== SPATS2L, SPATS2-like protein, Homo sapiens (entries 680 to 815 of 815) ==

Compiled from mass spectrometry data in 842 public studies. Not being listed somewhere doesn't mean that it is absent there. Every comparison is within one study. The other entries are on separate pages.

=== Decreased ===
• H9 human embryonic stem cells differentiating into induced neurons by NGN2 induction | day 6 vs day 0 of neuronal differentiation | 3.7x (n=2); this study has 3 more such comparisons
• human iPSC-derived NGN2-induced glial-free excitatory neurons (igNeurons) differentiated from iPSCs | 9 days of differentiation vs undifferentiated iPSCs | quantified only in iPSC day 0 (n=3)
• human iPSC-derived NGN2-induced glial-free excitatory neurons (igNeurons) differentiated from iPSCs | day 40 neurons vs undifferentiated iPSCs | quantified only in iPSC day 0 (n=3)
• human iPSC-derived cells carrying doxycycline-inducible NGN2, cultured feeder-free | day 7 of neuronal induction vs undifferentiated iPSCs | 1.9x (n=3)
• human iPSC-derived cells carrying doxycycline-inducible NGN2, cultured feeder-free | day 14 of neuronal induction vs undifferentiated iPSCs | 2.7x (n=3)
• decellularized extracellular matrix deposited by iPSC-derived cardiac fibroblasts | pro-fibrotic conditions (no bFGF, higher seeding density) vs control (bFGF) | 2.4x (n=3)
• macrophages differentiated from human induced pluripotent stem cells | IFNγ plus LPS vs IL-4 (48 h) | 1.6x (n=3)
• human KOLF2.1J iPSCs differentiated into neurons in culture | day 3 of neuronal differentiation vs undifferentiated iPSCs | 2.6x (n=5)
• human KOLF2.1J iPSCs differentiated into neurons in culture | day 7 of neuronal differentiation vs undifferentiated iPSCs | 2.4x (n=5)
• human KOLF2.1J iPSCs differentiated into neurons in culture | day 10 of neuronal differentiation vs undifferentiated iPSCs | 2.9x (n=5)
• human KOLF2.1J iPSCs differentiated into neurons in culture | day 14 of neuronal differentiation vs undifferentiated iPSCs | 3.4x (n=5); this study has 2 more such comparisons
• human NGN3-inducible iPSC-derived neurons (NGN3m line) differentiated in culture | day 1 vs day 0 of doxycycline-induced NGN3 differentiation | 1.9x (n=3)
• human NGN3-inducible iPSC-derived neurons (NGN3m line) differentiated in culture | day 3 vs day 0 of doxycycline-induced NGN3 differentiation | 4.6x (n=3)
• human NGN3-inducible iPSC-derived neurons (NGN3m line) differentiated in culture | day 5 vs day 0 of doxycycline-induced NGN3 differentiation | 6.7x (n=3)
• human Ff-I01 iPSCs differentiated into hepatocyte-like cells in 2D culture | day 4 of differentiation vs day 0 iPSCs | 4.1x (n=2)
• human Ff-I01 iPSCs differentiated into hepatocyte-like cells in 2D culture | day 7 of differentiation vs day 0 iPSCs | 3x (n=3)
• human Ff-I01 iPSCs differentiated into hepatocyte-like cells in 2D culture | day 9 of differentiation vs day 0 iPSCs | 2x (n=3)
• human LNCaP prostate cancer cells vs human RWPE-1 benign prostate epithelial cells | LNCaP prostate cancer cells vs benign RWPE-1 cells, both in MEM | 3.1x (n=3)
• early-stage non-small cell lung cancer tumours | large cell neuroendocrine carcinoma vs adenocarcinoma | 1.4x (n=10)
• human MCF7 breast cancer cells | tamoxifen-resistant (TAMR) vs parental, both serum-starved and unstimulated | 1.8x (n=3)
• human MDA-MB-231 breast cancer cells | palbociclib (7 days) vs DMSO, in serum-containing medium | 1.7x (n=2)
• human MDA-MB-231 breast cancer cells | palbociclib (7 days) vs DMSO, serum-free medium for the last 24 h | 1.5x (n=3)
• human MDA-MB-231 breast cancer cells | Melbourne Medium vs conventional DMEM, both in 2D culture | 1.7x (n=4)
• monocyte-derived myeloid cells from healthy human blood donors | CAF-induced MDSC vs immature dendritic cells | 1.9x (n=3)
• 3D neural stem cell spheroids derived from human SBAD2 iPSCs by neural induction vs human SBAD2 induced pluripotent stem cells | day 21 neural stem cells vs day 0 iPSCs | quantified only in hiPSC D0 (n=5)
• human OV231 ovarian cancer cells | wheldone (1 µM, 24 h) vs DMSO | 1.5x (n=3)
• human PANC-1 pancreatic cancer cells | RMC-7977 (168 h) vs DMSO | 2.5x (n=3)
• human PaTu-8988T pancreatic cancer cells | 5 uM brequinar (24 h) vs DMSO | 1.3x (n=3)
• human PC-3 prostate cancer cells | β-boswellic acid (50 µM, 48 h) vs untreated | 1.5x (n=3)
• human ReNcell neural stem cells differentiated into neurons | day 3 vs day 0 of neuronal induction, 2D culture | 1.6x (n=2)
• human SEM B-cell acute lymphoblastic leukemia cells carrying an auxin-inducible degron on CTCF | CTCF degradation by IAA (24 h) vs untreated | 1.3x (n=3)
• PMA-differentiated human THP-1 macrophages | MVA infection with cytosine arabinoside (12 h) vs mock-infected (12 h) | 1.3x (n=2)
• human U-2 OS osteosarcoma cells | 32 °C vs 37 °C in non-silencing control cells | 1.5x (n=4)
• human UM-Chor1 chordoma cells expressing Cas9 | TBXT-inhibiting DARPin D4 vs control DARPin E3_5, both with non-targeting sgRNA | 3x (n=3)
• human UM-Chor1 chordoma cells expressing Cas9 | TBXT-inhibiting DARPin D4 vs control DARPin E3_5, both with IGFBP3 knockout | 3.3x (n=3)
• tissue-engineered human veins | reconditioning with whole blood vs decellularized | 1.3x (n=15)
• human WI-38 fibroblast cells | aging vs control | 2.5x

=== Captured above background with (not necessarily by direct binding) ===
• anti-HA pull-downs from human A549 cells expressing HA-tagged viral proteins | HA-SARS-CoV ORF9b pull-down vs control pull-down | 2.8x (n=4)
• streptavidin bead pull-downs from lysates of differentiated human KM571 muscle cells | LNA phosphorothioate SSO pull-down vs beads alone | quantified only in LNA SSO (n=3)
• streptavidin bead pull-downs from lysates of differentiated human KM571 muscle cells | 2'MOE phosphorothioate SSO pull-down vs beads alone | quantified only in 2'MOE SSO (n=3)
• streptavidin bead pull-downs from lysates of differentiated human KM571 muscle cells | tcDNA phosphorothioate SSO pull-down vs beads alone | quantified only in tcDNA SSO (n=3)
• streptavidin bead pull-downs from lysates of differentiated human KM571 muscle cells | tcDNA TSB-C1 pull-down vs beads alone | quantified only in tcDNA TSB-C1 (n=3)
• streptavidin bead pull-downs from lysates of differentiated human KM571 muscle cells | tcDNA TSB-T3 pull-down vs beads alone | quantified only in tcDNA TSB-T3 (n=3)
• tagged-bait pull-downs from human Flp-In T-REx 293 cells | ADAR1 p110 wild-type bait vs GFP control bait, interferon treated | quantified only in p110 WT IFN (n=3)
• tagged-bait pull-downs from human Flp-In T-REx 293 cells | ADAR1 p150 wild-type bait vs GFP control bait, interferon treated | quantified only in p150 WT IFN (n=3)
• anti-ARID1A co-immunoprecipitations from human HBLAK urothelial cells | ARID1A antibody pull-down vs IgG control | 2.2x (n=3)
• streptavidin pull-downs of biotinylated proteins from human HCT116 cells | BioID2-CLUH vs GFP-BioID2 | quantified only in BioID2-CLUH (n=3)
• anti-DDX5 immunoprecipitates from human HCT116 cells | DDX5 IP vs IgG IP, mock-infected | quantified only in Mock DDX5 (n=2)
• anti-DDX5 immunoprecipitates from human HCT116 cells | DDX5 IP vs IgG IP, SINV-infected | quantified only in SINV DDX5 (n=3)
• anti-IGF2BP3 or control IgG immunoprecipitates from human HCT116 cells | anti-IGF2BP3 pull-down vs control IgG, tunicamycin | 25x (n=3)
• anti-GFP pull-downs from human HCT116 cells | GFP-Arx1 pull-down vs untagged control | 7x (n=3)
• anti-GFP pull-downs from human HCT116 cells | RPS3A-GFP pull-down vs untagged control | 2.7x (n=3)
• anti-GFP pull-downs from human HCT116 cells | TSR1-GFP pull-down vs untagged control | 7x (n=3)
• streptavidin pull-downs from human HCT116 cells | RPN11-tag pull-down vs untagged wild-type control, both crosslinked | 2.7x (n=2)
• anti-GFP pull-downs from human HEK293 cells expressing ZCCHC4-GFP vs anti-GFP pull-downs from human HEK293 cells expressing GFP | ZCCHC4-GFP pull-down vs GFP alone | quantified only in ZCCHC4-GFP (n=6)
• StrepTactin pull-downs from human HEK293 Flp-In T-REx cells | G73,74A FUBI-eS30-StHA pull-down vs HASt-GFP pull-down | quantified only in G73,74A mutant (n=3)
• anti-ADAR1 pull-downs from human Flp-In T-REx 293 cells vs anti-IgG pull-downs from human Flp-In T-REx 293 cells | anti-ADAR1 IP vs IgG IP | 6.9x (n=6)
• pull-downs with recombinant AMP-Rlig1 from lysates of human HEK293 Rlig1-knockout cells vs pull-downs with beads alone from lysates of human HEK293 Rlig1-knockout cells | AMP-Rlig1 pull-down vs bead control, unstressed cells | quantified only in AMP-Rlig1 (n=3)
• pull-downs with recombinant K57A-Rlig1 from lysates of human HEK293 Rlig1-knockout cells vs pull-downs with beads alone from lysates of human HEK293 Rlig1-knockout cells | K57A-Rlig1 pull-down vs bead control, unstressed cells | quantified only in K57A-Rlig1 (n=3)
• immunoprecipitates from Dicer-knockout HEK293T cells stably expressing FLAG-HA-tagged human DICER | anti-HA DICER IP vs anti-MYC control IP, both mock-infected | quantified only in DICER IP mock (n=3, technical repeats)
• streptavidin pull-downs of biotinylated proteins from human HEK293T cells expressing BioID-Myc constructs | BioID-Myc-EYA4 pull-down vs BioID-Myc alone | 11x (n=4)
• anti-FLAG pull-downs from human HEK293T cells transfected with N-terminal Strep-Flag-tagged constructs | CEP70 CC1-2 fragment pull-down vs RAF1 control pull-down | quantified only in CEP70 CC1-2 (n=6)
• anti-HA pull-downs from human HepG2-NTCP cells transfected with empty vector or HA-tagged hepatitis B virus core protein | HBc-HA pull-down vs empty vector control pull-down | 10x (n=3)
• anti-HA pull-downs from human Huh7.5 hepatoma cells | HA-tagged IGF2BP2 pull-down vs empty-vector control pull-down, mock-infected | quantified only in IGF2BP2 mock (n=5)
• anti-FLAG pull-downs from human MDA-MB-231 cells | SpCas9-Flag pull-down vs empty-vector control pull-down | 3x (n=3)
• human Group 3 medulloblastoma cells | NDP52 IP vs control IP, both irradiated | 2x (n=3)
• streptavidin pull-downs of biotinylated proteins from human MRC-5/hTERT lung fibroblasts expressing TurboID fusions | IFNAR2-TurboID vs Lyn11-GFP-TurboID, no IFN-α2 | quantified only in IFNAR2 0 min (n=3)
• streptavidin pull-downs of biotinylated proteins from human MRC-5/hTERT lung fibroblasts expressing TurboID fusions | IFNAR2-TurboID vs Lyn11-GFP-TurboID, both with IFN-α2 for 20 min | quantified only in IFNAR2 20 min (n=3)
• streptavidin pull-downs of biotinylated proteins from human MRC-5/hTERT lung fibroblasts expressing TurboID fusions | IFNAR2-TurboID vs Lyn11-GFP-TurboID, both with IFN-α2 for 60 min | quantified only in IFNAR2 60 min (n=3)
• RNA pull-downs from differentiated primary human skeletal muscle myotubes | TMEM9B-AS1 RNA pull-down vs negative control RNA pull-down | 31x (n=3)
• streptavidin pull-downs of newly synthesized extracellular matrix proteins from human NCI-H358 lung carcinoma cells grown in decellularized rat lung scaffolds | Ac4GalNAz-labelled pull-down vs vehicle (DMSO) pull-down | quantified only in scaffold Ac4GalNAz (n=3)
• anti-V5 pull-downs from human OVCAR5 ovarian cancer cells | V5-CT45 pull-down vs V5 alone | 2.3x (n=3)
• streptavidin pull-downs from a human pancreatic cell line (KP4, Suit-2 or h6c7) expressing BirA* constructs | BirA*-KRasG12V pull-down vs BirA* alone, cells on plastic dishes | 2x (n=3)
• anti-TBC1D4 immunoprecipitates from human skeletal muscle | anti-TBC1D4 pull-down (basal) vs control IgG | quantified only in Basal (n=4)
• anti-TBC1D4 immunoprecipitates from human skeletal muscle | anti-TBC1D4 pull-down (insulin-stimulated) vs control IgG | quantified only in Insulin (n=4)
• GFP-Trap pull-downs from human U2OS cells with doxycycline-inducible GFP-FAM111 constructs | GFP-FAM111A wild type with doxycycline vs no doxycycline | 8.2x (n=3)
• anti-GFP nanobody pull-downs from nuclear extracts of human U2OS cells | YFP-PML pull-down vs wild-type control pull-down, both treated with 1 uM arsenic for 2 h | quantified only in YFP-PML arsenic (n=4)
• streptavidin pull-downs of APEX-biotinylated proteins from tetracycline-induced human U2OS cells under sodium arsenate stress | G3BP1-APEX vs NES-APEX pull-down, both with QUMA-1 and arsenate stress | 2.3x (n=4)
• streptavidin pull-downs of biotinylated proteins from human U87-MG cells expressing doxycycline-induced MX2 constructs with TurboID | MX2-TurboID fusion vs TurboID released from MX2 (T2A control), both infected with HSV-1 | 2.4x (n=4)
• anti-ARID1A co-immunoprecipitations from human UROtsa urothelial cells | ARID1A antibody pull-down vs IgG control | 6.1x (n=3)

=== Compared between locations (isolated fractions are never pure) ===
• Homo sapiens | foreskin fibroblasts vs H9 embryonic stem cells | 2.7x higher (n=3)
• Homo sapiens | foreskin fibroblasts vs HS980 embryonic stem cells | 1.5x higher (n=3)
• Homo sapiens | HCT116 vs HCT15 cells, both with BSA vehicle | 2.7x higher (n=6)
• human HEK293T cells expressing cleavable epitope-tagged REEP5 | microsomes vs cell lysate | 1.5x higher (n=3)
• human HEK293T cells expressing cleavable epitope-tagged SEC61b | microsomes vs cell lysate | 1.9x higher (n=3)
• Homo sapiens | HepG2 cells vs PH5CH hepatocytes | 2.9x higher (n=3)
• Homo sapiens | HT-29 cells vs iPSCs | 1.5x lower (n=3)
• Homo sapiens | Huh-7 Lunet hepatoma cells vs HEK293 cells | quantified only in Huh-7 Lunet (n=4)
• Homo sapiens | hiPS cells vs HEK293 cells, both carrying inducible KRAB-dCas9 | 4.8x higher (n=3)
• Homo sapiens | KURAMOCHI vs OVSAHO cells | 6.3x higher (n=6)
• Homo sapiens | KURAMOCHI vs NIHOVCAR3 cells | 3.1x higher (n=6)
• Homo sapiens | KURAMOCHI vs CAOV3 cells | 5.6x higher (n=6)
• human heart tissue biopsies from patients undergoing mitral valve surgery | left atrium vs left ventricle | 7.8x higher (n=3)
• sorted cells of the IDH1-mutant astrocytoma-derived line LGG275 after growth factor withdrawal | CD44-negative GLAST-negative oligodendrocyte-like cells vs CD44-positive GLAST-positive astrocyte-like cells | 3.3x lower (n=3)
• Homo sapiens | PC3 vs 22RV1 cells, both vehicle controls in full medium | 4.9x higher (n=2)
• Homo sapiens | RKO cells vs iPSCs | 2.3x lower (n=3)
• Homo sapiens | fibroblast-like synoviocytes vs mesenchymal stromal cells | 2.1x lower (n=5)
• Homo sapiens trophectoderm stem cells | extracellular vesicles vs whole cell lysate | 2.9x lower (n=6)

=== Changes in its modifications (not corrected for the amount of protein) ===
• S116 phosphorylation (Q9NUQ6): human PANC-1 pancreatic carcinoma cells | vvDD-IL2 vaccinia virus infection vs mock | 1.3x higher (n=4)
• S135 phosphorylation (Q9NUQ6): human A549 cells | HBSS starvation (1 h) vs fed DMEM | 6.5x lower (n=6)
• S135 phosphorylation (Q9NUQ6): human cardiac myocytes (HCM) in culture | 10% serum (10 min) vs untreated | 1.8x higher (n=4)
• S135 phosphorylation (Q9NUQ6): human DLD-1 cells | 10% serum (10 min) vs untreated | 8.4x higher (n=4)
• S135 phosphorylation (Q9NUQ6): human HaCaT cells | 10% serum (10 min) vs untreated | 8.9x higher (n=4)
• S135 phosphorylation (Q9NUQ6): human ML-1 cells | 10% serum (10 min) vs untreated | 2.9x higher (n=4)
• S135 phosphorylation (Q9NUQ6): human retinal pigment epithelial cells | okadaic acid vs untreated | 3.2x higher (n=3)
• S135 phosphorylation (Q9NUQ6): differentiated human SGBS adipocytes at day 12 vs human SGBS preadipocytes | differentiated adipocytes (solvent) vs preadipocytes | quantified only in preadipocytes (n=4)
• S159 phosphorylation (Q9NUQ6): human cardiac myocytes (HCM) in culture | 10% serum (10 min) vs untreated | 1.7x higher (n=4)
• S159 phosphorylation (Q9NUQ6): human HaCaT cells | 10% serum (10 min) vs untreated | 2.7x higher (n=4)
• S159 phosphorylation (Q9NUQ6): human ML-1 cells | 10% serum (10 min) vs untreated | 4.1x higher (n=4)
• S159 phosphorylation (Q9NUQ6): human OVCAR5 ovarian cancer cells | cisplatin for 24 h vs untreated, V5 control cells | 2x lower (n=4)
• S159 phosphorylation (Q9NUQ6): human OVCAR5 ovarian cancer cells | cisplatin for 24 h vs untreated, V5-CT45 cells | 2.5x lower (n=4)
• S159 phosphorylation (Q9NUQ6): differentiated human SGBS adipocytes at day 12 vs human SGBS preadipocytes | differentiated adipocytes (solvent) vs preadipocytes | 4.4x higher (n=4)
• S159 phosphorylation (Q9NUQ6): human SW-480 colorectal adenocarcinoma cells | LB-100 (4 µM, 12 h) vs untreated | 2.1x higher (n=4)
• S180 phosphorylation (Q9NUQ6): human PANC-1 pancreatic carcinoma cells | vvDD-IL2 vaccinia virus infection vs mock | 1.8x higher (n=4)
• S195 phosphorylation (Q9NUQ6): human MDA-MB-231 breast cancer cells | 500 nM HSND80 (24 h) vs DMSO | 2.5x lower (n=4)
• S195 phosphorylation (Q9NUQ6): human PANC-1 pancreatic carcinoma cells | vvDD-IL2 vaccinia virus infection vs mock | 1.6x lower (n=4)
• S338 phosphorylation (Q9NUQ6): differentiated human SGBS adipocytes at day 12 | 2 µM rosiglitazone vs solvent control | 3x higher (n=4)
• S452 phosphorylation (Q9NUQ6): human foreskin fibroblast HFF-1 cells | monkeypox virus infection (12 h) vs mock | 2x higher (n=5)
• S452 phosphorylation (Q9NUQ6): human PANC-1 pancreatic carcinoma cells | vvDD-IL2 vaccinia virus infection vs mock | 2.4x higher (n=4)
• S455 phosphorylation (Q9NUQ6): human HaCaT cells | 10% serum (10 min) vs untreated | 1.8x lower (n=4)
• S455 phosphorylation (Q9NUQ6): human OVCAR5 ovarian cancer cells | cisplatin for 24 h vs untreated, V5-CT45 cells | 2.4x higher (n=4)
• S455 phosphorylation (Q9NUQ6): human PANC-1 pancreatic carcinoma cells | vvDD-IL2 vaccinia virus infection vs mock | 1.6x higher (n=4)
• S455 phosphorylation (Q9NUQ6): human RPE-1 retinal pigment epithelial cells | DYRK1A(WT)-SFB overexpression vs parental | 1.7x lower (n=4)
• S455 phosphorylation (Q9NUQ6): human RPE-1 retinal pigment epithelial cells | kinase-dead DYRK1A(K188R)-SFB vs wild-type DYRK1A-SFB overexpression | 1.4x higher (n=4)
• S518 phosphorylation (Q9NUQ6): human DLD-1 cells | 10% serum (10 min) vs untreated | 21x lower (n=4)
• S518 phosphorylation (Q9NUQ6): human PANC-1 pancreatic carcinoma cells | vvDD-IL2 vaccinia virus infection vs mock | 1.6x lower (n=4)
• S518 phosphorylation (Q9NUQ6): human pluripotent stem cells differentiating into cerebral organoids | 8 days vs 0 min of differentiation | 1.6x higher (n=4)
• S531 phosphorylation (Q9NUQ6): human cardiac myocytes (HCM) in culture | 10% serum (10 min) vs untreated | 6.5x lower (n=4)
• S531 phosphorylation (Q9NUQ6): differentiated human SGBS adipocytes at day 12 vs human SGBS preadipocytes | differentiated adipocytes (solvent) vs preadipocytes | quantified only in preadipocytes (n=4)
• T118 phosphorylation (Q9NUQ6): human PANC-1 pancreatic carcinoma cells | vvDD-IL2 vaccinia virus infection vs mock | 1.3x higher (n=4)
• T201 phosphorylation (Q9NUQ6): human PANC-1 pancreatic carcinoma cells | vvDD-IL2 vaccinia virus infection vs mock | 2.1x lower (n=4)
• T498 phosphorylation (Q9NUQ6): human PANC-1 pancreatic carcinoma cells | vvDD-IL2 vaccinia virus infection vs mock | 1.5x lower (n=4)
• T498 phosphorylation (Q9NUQ6): human pluripotent stem cells differentiating into cerebral organoids | 1 day vs 0 min of differentiation | 1.4x lower (n=4)
• T498 phosphorylation (Q9NUQ6): human pluripotent stem cells differentiating into cerebral organoids | 4 days vs 0 min of differentiation | 1.4x lower (n=4)
• T498 phosphorylation (Q9NUQ6): human SW-480 colorectal adenocarcinoma cells | LB-100 (4 µM, 12 h) vs untreated | 4.1x higher (n=4)
• T498 phosphorylation (Q9NUQ6): human U251 glioblastoma cells | 10 µM ALGERNON (72 h) vs untreated | 1.7x higher (n=4)